## CCDC85B, Coiled-coil domain-containing protein 85B, Homo sapiens

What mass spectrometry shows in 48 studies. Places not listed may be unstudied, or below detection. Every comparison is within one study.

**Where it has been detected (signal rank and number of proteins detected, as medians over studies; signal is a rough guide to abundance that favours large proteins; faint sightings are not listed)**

urinary bladder [no. 440 of 1600 (1 study)]
hippocampus [no. 2000 of 5300 (1 study)]
CA1 region of hippocampus [no. 2100 of 5300 (1 study)]
Ewing sarcoma cells [no. 2900 of 7300 (1 study)]
mesenchymal stem cells [no. 3200 of 6800 (1 study)]
A375 cells [no. 3800 of 6800 (3 studies, 3700 to 5100)]
liver sinusoidal endothelial cells [no. 4100 of 6800 (1 study)]
HEK293T cells [no. 4400 of 7200 (2 studies, 3100 to 5700)]
HAP1 cells [no. 4500 of 7100 (1 study)]
MCF7 cells [no. 4300 of 6500 (2 studies, 3900 to 4700)]
HUVEC [no. 4400 of 6500 (1 study)]
foreskin fibroblasts [no. 4900 of 7200 (1 study)]
lymphoma cell lines [no. 5500 of 9100 (1 study)]
U2OS cells [no. 5100 of 7400 (1 study)]
Merkel cell carcinoma xenograft tumor (Homo sapiens with Mus musculus) [no. 6100 of 11000 (1 study)]
endothelial colony forming cells [no. 5500 of 8300 (1 study)]
HCT116 cells [no. 5800 of 9100 (2 studies, 5000 to 6700)]
SH-SY5Y cells [no. 5900 of 9400 (1 study)]
IMR-90 cells [no. 6000 of 8800 (1 study)]
lung endothelial cells [no. 5900 of 8500 (1 study)]
lung [no. 6100 of 8800 (1 study)]
1321N1 cells [no. 7200 of 11000 (1 study)]
Huh7 cells [no. 7300 of 11000 (1 study)]
LS180 cells [no. 7400 of 11000 (1 study)]

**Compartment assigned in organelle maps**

nucleus [NCI-H727 cells]
cytosol [SGBS adipocytes]

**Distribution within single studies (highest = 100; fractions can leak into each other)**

RKO cells 100, HT-29 cells 34, induced pluripotent stem cells 33

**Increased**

10-week cortical organoids differentiated from human induced pluripotent stem cells vs human induced pluripotent stem cells (UCLiOO017-A-1 line); cortical organoids (IDMA medium) vs undifferentiated iPSCs: quantified only in IDMA organoid (n=3)
human IMR90 lung fibroblasts; 8 uM Bortezomib (4 h) vs untreated, proliferative cells: 1.5-fold (n=4)
human JMSU1 bladder cancer cells; erdafitinib-resistant vs parental: 1.6-fold (n=3)
human K029A melanoma cells; chronic BRAF-inhibitor resistant vs parental, both DMSO-treated: 2.9-fold (n=3)
human PaTu-8988T pancreatic cancer cells; 500 nM brequinar (24 h) vs DMSO: 1.3-fold (n=3)
in vitro differentiated human SGBS adipocytes; rosiglitazone vs DMSO (4 days): 2-fold (n=4)
in vitro differentiated human SGBS adipocytes; 10 µM TBBPS vs DMSO (4 days): 2.8-fold (n=4)
in vitro differentiated human SGBS adipocytes; 10 µM TCBPA vs DMSO (4 days): 1.9-fold (n=4)
in vitro differentiated human SGBS adipocytes; 10 µM TCBPS vs DMSO (4 days): 2-fold (n=4); this study has 2 more such comparisons

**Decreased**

human A375 melanoma cells; riboflavin-deficient vs 1 µM riboflavin medium, 144 h: 1.9-fold (n=5)
human A431 epidermoid carcinoma cells; gefitinib (48 h) vs untreated, both with BCL6 siRNA: 1.4-fold (n=3)
cultured human cells (FamC set); Torin plus ATR inhibitor vs Torin alone: 1.5-fold (n=4)
human DLD-1 colorectal cancer cells; WEHI-092 (10 µM, 6 h) vs DMSO: 2.1-fold (n=5)
human DLD-1 colorectal adenocarcinoma cells; WEHI-092 (6 h) vs DMSO: 2.1-fold (n=5)
human HEK cells with inducible His-tagged SPG7; doxycycline-induced SPG7 E409Q vs uninduced (DMSO): 3.1-fold (n=5)
human HFFF-TERT fibroblasts; vaccinia virus 8 h vs 18 h mock: 1.6-fold (n=3)
human HFFF-TERT fibroblasts; vaccinia virus 18 h vs 18 h mock: 2-fold (n=3)
human hTERT-RPE-1 cells synchronised with palbociclib; 15 h (M/early G1) vs 0 h after release from palbociclib arrest: 1.5-fold (n=2)
total lysate of human IMR90 lung fibroblasts; replicative senescent vs proliferative: 1.8-fold (n=4)
proliferative early-passage human IMR90 lung fibroblasts; DMAG-17 (3 days) vs untreated: 2.1-fold (n=3)
proliferative early-passage human IMR90 lung fibroblasts; serum starvation (0.01% FBS, 1 day) vs complete medium: 2.2-fold (n=3)
human iPSC-derived cells carrying doxycycline-inducible NGN2, cultured feeder-free; day 7 of neuronal induction vs undifferentiated iPSCs: quantified only in iPSC (n=3)
human iPSC-derived cells carrying doxycycline-inducible NGN2, cultured feeder-free; day 14 of neuronal induction vs undifferentiated iPSCs: quantified only in iPSC (n=3)
human K562 cells; 10-fold excess cysteine vs complete medium (24 h): 3.3-fold (n=4)
human LNCaP cells; compound T (48 h) vs DMSO: 2.5-fold (n=3)
human LX-2 hepatic stellate cell line lysates; TGF-β1 vs untreated: quantified only in Control (n=6)
human MCF7 breast cancer cells; STARD7 shRNA knockdown vs control shRNA: 1.9-fold (n=3)
human MDA-MB-231 breast cancer cells; palbociclib (7 days) vs DMSO, in serum-containing medium: 1.5-fold (n=2)
human MDA-MB-231 breast cancer cells; palbociclib (7 days) vs DMSO, serum-free medium for the last 24 h: 1.5-fold (n=3)
human MDA-MB-231 breast cancer cells; WEHI-092 (10 µM, 24 h) vs DMSO: 1.8-fold (n=5)
human MDA-MB-231 breast cancer cells; WEHI-092 (24 h) vs DMSO: 1.8-fold (n=5)
human NCI-H1944 lung adenocarcinoma cells; IFN-γ (48 h) vs no IFN-γ, both with PTP4A1 siRNA: 1.5-fold (n=3)
human PANC-1 pancreatic cancer cells; PRLX-93936 (500 nM, 10 h) vs DMSO: 1.6-fold (n=3)
human PC3 cells; compound T (48 h) vs DMSO: 2-fold (n=3)
human ReNcell neural stem cells differentiated into neurons; day 3 vs day 0 of neuronal induction, 2D culture: 3-fold (n=2)
human ReNcell neural stem cells differentiated into neurons; day 8 vs day 0 of neuronal induction, 2D culture: 1.7-fold (n=2)
human ReNcell neural stem cells differentiated into neurons; day 3 vs day 0 of neuronal induction, 3D culture: 2.7-fold (n=2)
human ReNcell neural stem cells differentiated into neurons; day 8 vs day 0 of neuronal induction, 3D culture: 2.1-fold (n=2)
human ReNcell neural stem cells differentiated into neurons; day 18 vs day 0 of neuronal induction, 3D culture: 1.7-fold (n=2)
human SH-SY5Y neuroblastoma cells; differentiation for 10 days vs undifferentiated, wild type: 1.7-fold (n=3)
human SW1222 colorectal cancer cells; hypoxia vs normoxia, both at pH 6.4: 4.3-fold (n=3)
human SW1222 colorectal cancer cells; acidic pH 6.4 vs pH 7.4, both in hypoxia: 2.6-fold (n=3)
urothelial bladder cancer tissue from patients; stage T1 grade 2-3 vs stage Ta grade 1 tumours: 1.8-fold (n=6)
urothelial bladder cancer tissue from patients; stage T2-T3 grade 3 vs stage Ta grade 1 tumours: 1.9-fold (n=6)

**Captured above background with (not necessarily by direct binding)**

endogenous immunopurifications from human HEK293A cells; YAP1 antibody IP in parental cells vs YAP1 antibody IP in YAP1 knockout cells: quantified only in YAP1 IP (n=3)

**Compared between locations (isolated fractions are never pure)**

Homo sapiens; RKO cells vs iPSCs: 3-fold higher (n=3)